# PLG, Plasminogen in Equus caballus

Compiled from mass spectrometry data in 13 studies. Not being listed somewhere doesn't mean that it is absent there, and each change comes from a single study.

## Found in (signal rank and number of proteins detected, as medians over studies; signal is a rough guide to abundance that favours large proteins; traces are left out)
  blood plasma; rank 24 of 110 (2 studies, 24 to 25)
  synovial fluid; rank 50 of 420 (2 studies, 41 to 59)
  dental pulp; rank 110 of 880 (1 study)
  peritoneal fluid; rank 42 of 100 (1 study)
  common digital extensor tendon; rank 350 of 3800 (1 study)
  superficial digital flexor tendon; rank 430 of 4600 (1 study)
  articular cartilage; rank 360 of 3000 (1 study)
  deep digital flexor tendon; rank 420 of 3900 (1 study)
  left atrium; rank 520 of 3100 (3 studies, 270 to 540)
  right atrium; rank 600 of 3900 (2 studies, 520 to 680)
  right ventricle; rank 690 of 4600 (1 study)
  endometrium; rank 630 of 2000 (1 study)
  left ventricle; rank 990 of 3600 (2 studies, 850 to 1100)

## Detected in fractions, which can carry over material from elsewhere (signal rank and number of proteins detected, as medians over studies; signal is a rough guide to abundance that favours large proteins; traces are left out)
  blood plasma, depleted of abundant proteins; rank 45 of 930 (1 study)
  synovial fluid, depleted of abundant proteins; rank 44 of 280 (1 study)